Xenopus tropicalis aldob – Fructose-bisphosphate aldolase

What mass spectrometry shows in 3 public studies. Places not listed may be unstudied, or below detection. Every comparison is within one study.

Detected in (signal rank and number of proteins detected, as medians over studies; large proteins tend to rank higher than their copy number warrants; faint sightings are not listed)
back skin — no. 140 of 2100 (1 study)
toe tip — no. 220 of 2300 (1 study)
embryo — no. 290 of 1900 (1 study)
toe tip with claw — no. 310 of 2100 (1 study)

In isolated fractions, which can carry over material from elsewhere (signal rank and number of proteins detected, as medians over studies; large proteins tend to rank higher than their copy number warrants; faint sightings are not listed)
skin, stratum corneum — no. 130 of 1200 (1 study)

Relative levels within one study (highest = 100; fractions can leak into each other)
back skin 100, toe tip 50, toe tip with claw 42

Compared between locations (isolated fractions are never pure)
Xenopus tropicalis | clawless outer toe tips vs back skin | 1.9x lower (n=3)
Xenopus tropicalis | clawed inner toe tips vs back skin | 2.4x lower (n=3)